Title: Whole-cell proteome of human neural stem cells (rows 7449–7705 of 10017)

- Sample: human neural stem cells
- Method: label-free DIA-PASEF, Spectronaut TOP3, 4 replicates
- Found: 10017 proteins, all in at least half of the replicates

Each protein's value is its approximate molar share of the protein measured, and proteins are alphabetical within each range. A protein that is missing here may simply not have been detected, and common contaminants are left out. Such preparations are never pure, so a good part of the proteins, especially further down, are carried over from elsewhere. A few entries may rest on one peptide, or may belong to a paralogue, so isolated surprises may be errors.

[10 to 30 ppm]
- ATP1B2 Sodium/potassium-transporting ATPase subunit beta-2
- ATP8A1 Phospholipid-transporting ATPase IA
- B3GNT2 N-acetyllactosaminide beta-1,3-N-acetylglucosaminyltransferase 2
- BCOR BCL-6 corepressor
- BTBD7 BTB/POZ domain-containing protein 7
- C9orf40 Uncharacterized protein C9orf40
- CABLES1 CDK5 and ABL1 enzyme substrate 1
- CCDC150 Coiled-coil domain-containing protein 150
- CCP110 Centriolar coiled-coil protein of 110 kDa
- CEP170B Centrosomal protein of 170 kDa protein B
- CHPT1 Cholinephosphotransferase 1
- CLK2 Dual specificity protein kinase CLK2
- COL4A5 Collagen alpha-5(IV) chain
- COP1 E3 ubiquitin-protein ligase COP1
- CRTC3 CREB-regulated transcription coactivator 3
- CTSV Cathepsin L2
- DAB2 Disabled homolog 2
- DEPDC5 GATOR1 complex protein DEPDC5
- DIPK1B Divergent protein kinase domain 1B
- DNAJC30 DnaJ homolog subfamily C member 30, mitochondrial
- FAM168A Protein FAM168A
- FEM1A Protein fem-1 homolog A
- GAS6 Growth arrest-specific protein 6
- GRK6 G protein-coupled receptor kinase 6
- GSKIP GSK3B-interacting protein
- GTF2IRD1 General transcription factor II-I repeat domain-containing protein 1
- HECW2 E3 ubiquitin-protein ligase HECW2
- HMG20A High mobility group protein 20A
- HMOX1 Heme oxygenase 1
- ICMT Protein-S-isoprenylcysteine O-methyltransferase
- IKZF2 Zinc finger protein Helios
- ING2 Inhibitor of growth protein 2
- KMT2C Histone-lysine N-methyltransferase 2C
- LCORL Ligand-dependent nuclear receptor corepressor-like protein
- MACIR Macrophage immunometabolism regulator
- MAF1 Repressor of RNA polymerase III transcription MAF1 homolog
- MAN2B2 Epididymis-specific alpha-mannosidase
- MB21D2 Nucleotidyltransferase MB21D2
- MED21 Mediator of RNA polymerase II transcription subunit 21
- MOXD1 DBH-like monooxygenase protein 1
- MSANTD3 Myb/SANT-like DNA-binding domain-containing protein 3
- NCAM2 Neural cell adhesion molecule 2
- NDFIP1 NEDD4 family-interacting protein 1
- NDUFAF6 NADH dehydrogenase (ubiquinone) complex I, assembly factor 6
- NFKBIL1 NF-kappa-B inhibitor-like protein 1
- OLFM2 Noelin-2
- PDE7A High affinity 3',5'-cyclic-AMP phosphodiesterase 7A
- PET117 Protein PET117 homolog, mitochondrial
- PEX16 Peroxisomal membrane protein PEX16
- PMFBP1 Polyamine-modulated factor 1-binding protein 1
- POLL DNA polymerase lambda
- PTPRN2 Receptor-type tyrosine-protein phosphatase N2
- PYROXD1 Pyridine nucleotide-disulfide oxidoreductase domain-containing protein 1
- RAB11FIP2 Rab11 family-interacting protein 2
- RFX7 DNA-binding protein RFX7
- RHBDD1 Rhomboid-related protein 4
- RSF1 Remodeling and spacing factor 1
- RTEL1 Regulator of telomere elongation helicase 1
- SDHAF2 Succinate dehydrogenase assembly factor 2, mitochondrial
- SEZ6L2 Seizure 6-like protein 2
- SLC25A14 Brain mitochondrial carrier protein 1
- SLC25A16 Solute carrier family 25 member 16
- SLC35A1 CMP-sialic acid transporter
- SLC35F1 Solute carrier family 35 member F1
- SLC43A3 Equilibrative nucleobase transporter 1
- SLC7A8 Large neutral amino acids transporter small subunit 2
- SLITRK5 SLIT and NTRK-like protein 5
- SMARCA2 SWI/SNF-related matrix-associated actin-dependent regulator of chromatin subfamily A member 2
- SNAP47 Synaptosomal-associated protein 47
- SSX2IP Afadin- and alpha-actinin-binding protein
- ST3GAL2 CMP-N-acetylneuraminate-beta-galactosamide-alpha-2,3-sialyltransferase 2
- TASP1 Threonine aspartase 1
- TCF4 Transcription factor 4
- TMEM129 E3 ubiquitin-protein ligase TM129
- TMEM131L Transmembrane protein 131-like
- TMEM248 Transmembrane protein 248
- TMEM63A Mechanosensitive cation channel TMEM63A
- TMPPE Transmembrane protein with metallophosphoesterase domain
- TOMM40L Mitochondrial import receptor subunit TOM40B
- TPD52L1 Tumor protein D53
- TRAF3 TNF receptor-associated factor 3
- TSTD2 Thiosulfate sulfurtransferase/rhodanese-like domain-containing protein 2
- VASN Vasorin
- WWP1 NEDD4-like E3 ubiquitin-protein ligase WWP1
- ZNF507 Zinc finger protein 507

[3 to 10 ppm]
- AKIRIN2 Akirin-2
- ALOX15 Polyunsaturated fatty acid lipoxygenase ALOX15
- AMMECR1L AMMECR1-like protein
- ANKRD45 Ankyrin repeat domain-containing protein 45
- ANKRD54 Ankyrin repeat domain-containing protein 54
- AP4E1 AP-4 complex subunit epsilon-1
- APOBEC3C DNA dC->dU-editing enzyme APOBEC-3C
- ARF1 ADP-ribosylation factor 1
- ARG1 Arginase-1
- ARHGEF9 Rho guanine nucleotide exchange factor 9
- ARL13B ADP-ribosylation factor-like protein 13B
- ARMCX4 Armadillo repeat-containing X-linked protein 4
- ARRDC1 Arrestin domain-containing protein 1
- ATAD3B ATPase family AAA domain-containing protein 3B
- ATXN7L1 Ataxin-7-like protein 1
- B3GALNT2 UDP-GalNAc:beta-1,3-N-acetylgalactosaminyltransferase 2
- BICD1 Protein bicaudal D homolog 1
- BLOC1S5 Biogenesis of lysosome-related organelles complex 1 subunit 5
- BMERB1 bMERB domain-containing protein 1
- BMF Bcl-2-modifying factor
- BOC Brother of CDO
- BTBD10 BTB/POZ domain-containing protein 10
- BTBD17 BTB/POZ domain-containing protein 17
- CABS1 Calcium-binding and spermatid-specific protein 1
- CC2D2A Coiled-coil and C2 domain-containing protein 2A
- CCDC186 Coiled-coil domain-containing protein 186
- CCM2 Cerebral cavernous malformations 2 protein
- CD9 CD9 antigen
- CDK19 Cyclin-dependent kinase 19
- CENPC Centromere protein C
- CHML Rab proteins geranylgeranyltransferase component A 2
- CHST3 Carbohydrate sulfotransferase 3
- CLN3 Battenin
- CLSPN Claspin
- CORO2A Coronin-2A
- CYP2U1 Cytochrome P450 2U1
- DCUN1D3 DCN1-like protein 3
- DENND10 DENN domain-containing protein 10
- DMWD Dystrophia myotonica WD repeat-containing protein
- DOK1 Docking protein 1
- DONSON Protein downstream neighbor of Son
- DSE Dermatan-sulfate epimerase
- DTWD2 tRNA-uridine aminocarboxypropyltransferase 2
- DYNLT3 Dynein light chain Tctex-type 3
- EBF1 Transcription factor COE1
- EEF1AKMT1 EEF1A lysine methyltransferase 1
- EFCAB7 EF-hand calcium-binding domain-containing protein 7
- EFNB2 Ephrin-B2
- EPB41L3 Band 4.1-like protein 3
- ERCC6 DNA excision repair protein ERCC-6
- EVI5L EVI5-like protein
- FAM118A Protein FAM118A
- FARP2 FERM, ARHGEF and pleckstrin domain-containing protein 2
- FBRS Probable fibrosin-1
- FOXO3 Forkhead box protein O3
- FSAF1 40S small subunit processome assembly factor 1
- GATC Glutamyl-tRNA(Gln) amidotransferase subunit C, mitochondrial
- GLB1L Beta-galactosidase-1-like protein
- GON4L GON-4-like protein
- GPR108 Protein GPR108
- HDAC9 Histone deacetylase 9
- HEG1 Protein HEG homolog 1
- HEMK2 Methyltransferase HEMK2
- HHAT Protein-cysteine N-palmitoyltransferase HHAT
- HNMT Histamine N-methyltransferase
- IFRD1 Interferon-related developmental regulator 1
- ING5 Inhibitor of growth protein 5
- IP6K2 Inositol hexakisphosphate kinase 2
- JAM2 Junctional adhesion molecule B
- JMJD7 Bifunctional peptidase and (3S)-lysyl hydroxylase JMJD7
- KCTD18 BTB/POZ domain-containing protein KCTD18
- KCTD2 BTB/POZ domain-containing protein KCTD2
- KIAA1191 Putative monooxygenase p33MONOX
- KLHDC3 Kelch domain-containing protein 3
- KLHL26 Kelch-like protein 26
- KLHL9 Kelch-like protein 9
- LAGE3 EKC/KEOPS complex subunit LAGE3
- LATS2 Serine/threonine-protein kinase LATS2
- LEF1 Lymphoid enhancer-binding factor 1
- LETMD1 LETM1 domain-containing protein 1
- LMBRD2 G-protein coupled receptor-associated protein LMBRD2
- LRRC8B Volume-regulated anion channel subunit LRRC8B
- LYSMD1 LysM and putative peptidoglycan-binding domain-containing protein 1
- MAFK Transcription factor MafK
- MAPKAPK5 MAP kinase-activated protein kinase 5
- MCM8 DNA helicase MCM8
- MCRIP1 Mapk-regulated corepressor-interacting protein 1
- MGMT Methylated-DNA--protein-cysteine methyltransferase
- MSANTD4 Myb/SANT-like DNA-binding domain-containing protein 4
- MSRB2 Methionine-R-sulfoxide reductase B2, mitochondrial
- MTERF1 Transcription termination factor 1, mitochondrial
- MTERF4 Transcription termination factor 4, mitochondrial
- MYO19 Unconventional myosin-XIX
- NBEAL2 Neurobeachin-like protein 2
- NFATC4 Nuclear factor of activated T-cells, cytoplasmic 4
- NKTR NK-tumor recognition protein
- NMRAL1 NmrA-like family domain-containing protein 1
- NPHP1 Nephrocystin-1
- NR2C2AP Nuclear receptor 2C2-associated protein
- NRG1 Pro-neuregulin-1, membrane-bound isoform
- NRIP1 Nuclear receptor-interacting protein 1
- PCSK9 Proprotein convertase subtilisin/kexin type 9
- PCTP Phosphatidylcholine transfer protein
- PDIK1L Serine/threonine-protein kinase PDIK1L
- PGK2 Phosphoglycerate kinase 2
- PHYKPL 5-phosphohydroxy-L-lysine phospho-lyase
- PIP5K1C Phosphatidylinositol 4-phosphate 5-kinase type-1 gamma
- PLIN2 Perilipin-2
- PLPP1 Phospholipid phosphatase 1
- PLTP Phospholipid transfer protein
- PLXNA3 Plexin-A3
- POF1B Protein POF1B
- PPP2R3A Serine/threonine-protein phosphatase 2A regulatory subunit B'' subunit alpha
- PPP4R4 Serine/threonine-protein phosphatase 4 regulatory subunit 4
- PRH1 Salivary acidic proline-rich phosphoprotein 1/2
- PTN Pleiotrophin
- PTPN21 Tyrosine-protein phosphatase non-receptor type 21
- RADX RPA-related protein RADX
- RBMXL1 RNA binding motif protein, X-linked-like-1
- RC3H1 Roquin-1
- RFTN2 Raftlin-2
- RGPD5 RANBP2-like and GRIP domain-containing protein 5/6
- RHOU Rho-related GTP-binding protein RhoU
- RPGRIP1L Protein fantom
- RPS6KB2 Ribosomal protein S6 kinase beta-2
- RTL1 Retrotransposon-like protein 1
- RXRA Retinoic acid receptor RXR-alpha
- SCLT1 Sodium channel and clathrin linker 1
- SCYL3 Protein-associating with the carboxyl-terminal domain of ezrin
- SEMA4F Semaphorin-4F
- SLC25A25 Mitochondrial adenyl nucleotide antiporter SLC25A25
- SLC2A10 Solute carrier family 2, facilitated glucose transporter member 10
- SLC35B3 Adenosine 3'-phospho 5'-phosphosulfate transporter 2
- SLX4 Structure-specific endonuclease subunit SLX4
- SP8 Transcription factor Sp8
- SRSF8 Serine/arginine-rich splicing factor 8
- ST6GAL1 Beta-galactoside alpha-2,6-sialyltransferase 1
- ST8SIA2 Alpha-2,8-sialyltransferase 8B
- STK11IP Serine/threonine-protein kinase 11-interacting protein
- STX1B Syntaxin-1B
- TBC1D7 TBC1 domain family member 7
- TCF20 Transcription factor 20
- TEX30 Testis-expressed protein 30
- TFE3 Transcription factor E3
- TMEM219 Insulin-like growth factor-binding protein 3 receptor
- TMEM87B Transmembrane protein 87B
- TOX3 TOX high mobility group box family member 3
- TPST1 Protein-tyrosine sulfotransferase 1
- TRERF1 Transcriptional-regulating factor 1
- TRIO Triple functional domain protein
- TTC9 Tetratricopeptide repeat protein 9A
- UEVLD Ubiquitin-conjugating enzyme E2 variant 3
- UPF3A Regulator of nonsense transcripts 3A
- USP32 Ubiquitin carboxyl-terminal hydrolase 32
- VAMP8 Vesicle-associated membrane protein 8
- WDFY3 WD repeat and FYVE domain-containing protein 3
- ZBTB2 Zinc finger and BTB domain-containing protein 2
- ZCCHC10 Zinc finger CCHC domain-containing protein 10
- ZFAND6 AN1-type zinc finger protein 6
- ZFP64 Zinc finger protein 64
- ZIC2 Zinc finger protein ZIC 2
- ZNF335 Zinc finger protein 335
- ZNF433 Zinc finger protein 433
- ZNF592 Zinc finger protein 592
- ZNF606 Zinc finger protein 606
- ZNF667 Zinc finger protein 667
- ZNF670 Zinc finger protein 670
- ZNF689 Zinc finger protein 689
- ZNF69 Zinc finger protein 69
- ZNF692 Zinc finger protein 692
- ZNF746 Zinc finger protein 746
- ZNF865 Zinc finger protein 865